## GTF3C1 – General transcription factor 3C polypeptide 1 isoform 1, Sus scrofa

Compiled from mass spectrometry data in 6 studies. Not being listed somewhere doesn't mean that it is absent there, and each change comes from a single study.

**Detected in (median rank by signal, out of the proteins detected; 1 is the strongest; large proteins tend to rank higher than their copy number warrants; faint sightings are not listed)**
* granulosa cells | no. 970 of 3700 (2 studies, 760 to 1200)
* pancreas | no. 2000 of 6900 (1 study)
* lung | no. 3700 of 6100 (1 study)
* anterior pituitary cells | no. 4200 of 6400 (1 study)
* pancreatic ductal organoids | no. 5100 of 8300 (1 study)